**Myelin expression factor 2 (MYEF2), Bos taurus [A6QQP0]**

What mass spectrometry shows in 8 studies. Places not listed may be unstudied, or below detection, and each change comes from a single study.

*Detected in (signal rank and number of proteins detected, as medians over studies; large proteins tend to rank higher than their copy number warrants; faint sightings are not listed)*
- arcuate nucleus [no. 930 of 4300 (1 study)]
- cumulus cells [no. 760 of 2100 (1 study)]
- anterior pituitary [no. 1000 of 3800 (1 study)]
- testis [no. 1700 of 4400 (1 study)]
- MDBK cells [no. 1500 of 3100 (1 study)]
- MDBK cells (Bos taurus with Caprine alphaherpesvirus 1) [no. 1700 of 3100 (1 study)]
- myoblasts [no. 2100 of 4800 (1 study)]
- granulosa cells [no. 2000 of 4100 (1 study)]

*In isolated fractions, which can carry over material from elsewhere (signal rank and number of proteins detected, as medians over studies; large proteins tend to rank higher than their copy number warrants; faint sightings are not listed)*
- endometrium, decellularized extracellular matrix [no. 500 of 1900 (1 study)]

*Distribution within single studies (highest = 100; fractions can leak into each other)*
- endometrium decellularized extracellular matrix 100, ovarian medulla decellularized extracellular matrix 71, oviduct decellularized extracellular matrix 65, ovarian cortex decellularized extracellular matrix 49

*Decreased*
- conventional differentiation medium vs undifferentiated myoblasts in myoblast medium, in primary bovine myoblast lines derived from skeletal muscle and expanded in culture: 1.4× (n=2)